**Nuclear transport factor 2 family protein (PA5395) in Pseudomonas aeruginosa**

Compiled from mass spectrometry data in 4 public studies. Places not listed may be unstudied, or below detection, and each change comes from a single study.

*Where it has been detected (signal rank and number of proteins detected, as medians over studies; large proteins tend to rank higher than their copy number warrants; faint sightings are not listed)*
• cultured cells (Pseudomonas aeruginosa with Pseudomonas phage WCHPA-P1)  #1900 of 3400 (1 study)
• cultured cells  #2300 of 3900 (3 studies, 2200 to 2500)

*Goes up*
• 10 µM D3 vs DMSO — Pseudomonas aeruginosa PAO1 cells — 1.9× (n=4)